# Drosophila melanogaster Dmel\CG3071 (U3 small nucleolar RNA-associated protein 15 homolog)

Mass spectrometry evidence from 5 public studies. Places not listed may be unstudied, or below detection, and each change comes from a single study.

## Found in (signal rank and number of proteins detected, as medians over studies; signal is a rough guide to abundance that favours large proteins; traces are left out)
  prepupa	rank 2700 of 6900 (1 study)
  larva	rank 2600 of 5000 (1 study)

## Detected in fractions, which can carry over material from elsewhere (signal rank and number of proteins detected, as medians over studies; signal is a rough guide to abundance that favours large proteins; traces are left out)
  Kc167 cells, nucleus	rank 520 of 3600 (1 study)

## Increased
  P. entomophila infection (16 h) vs uninfected — dissected guts of adult female Drosophila melanogaster — 2-fold (n=5)
  Fl(2)d knockdown vs lacZ control knockdown — Drosophila S2R+ cells — 1.5-fold (n=4)

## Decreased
  heterozygous atg2 mutation vs mtDNA mutator alone — whole third instar Drosophila melanogaster larvae — 6.6-fold (n=4)
  heterozygous dilp1 mutation vs mtDNA mutator alone — whole third instar Drosophila melanogaster larvae — 2.4-fold (n=4)